**DNAJB2 – DnaJ heat shock protein family (Hsp40) member B2 in Canis lupus**

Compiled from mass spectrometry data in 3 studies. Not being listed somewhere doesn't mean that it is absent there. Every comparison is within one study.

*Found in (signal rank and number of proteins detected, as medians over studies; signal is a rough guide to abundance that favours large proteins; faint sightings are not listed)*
mammary tumor: rank 1000 of 2000 (1 study)
endothelial colony-forming cells: rank 3200 of 7200 (1 study)

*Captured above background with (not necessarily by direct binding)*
claudin 10b pull-down vs GFP alone, in anti-GFP pull-downs from MDCK-C7 cells expressing tagged human claudins or GFP: 9.2× (n=4)